Cer 18:0;O2/17:0;O

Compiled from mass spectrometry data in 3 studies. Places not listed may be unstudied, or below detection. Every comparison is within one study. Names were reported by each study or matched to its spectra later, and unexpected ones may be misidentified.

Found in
  intestinal lumen (Homo sapiens); 1 study
  stool (Homo sapiens); 1 study
  feces (Mus musculus); 1 study
  lung (Mus musculus); 1 study